Arabidopsis thaliana H2B (Histone H2B.6)

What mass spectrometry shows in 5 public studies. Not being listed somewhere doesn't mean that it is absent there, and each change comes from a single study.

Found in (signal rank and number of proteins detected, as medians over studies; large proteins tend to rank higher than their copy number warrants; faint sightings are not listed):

shoot | rank 210 of 5000 (2 studies, 97 to 330)
whole plant | rank 3000 of 10000 (1 study)
seed | rank 3500 of 7800 (1 study)

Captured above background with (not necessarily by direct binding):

biotin-labelled streptavidin pull-downs from transgenic Arabidopsis thaliana seedlings expressing nuclear TurboID-YFP | histone H2B-TurboID pull-down vs nuclear TurboID-YFP control | 30x (n=3)